## Sus scrofa A0A480EJB5, Triokinase/FMN cyclase

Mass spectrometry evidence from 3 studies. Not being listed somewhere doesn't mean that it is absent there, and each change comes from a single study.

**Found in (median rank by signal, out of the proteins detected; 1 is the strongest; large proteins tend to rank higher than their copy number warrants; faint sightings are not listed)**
- sperm | rank 270 of 1300 (1 study)
- oocytes | rank 1000 of 1700 (1 study)
- pituitary gland | rank 2800 of 6400 (1 study)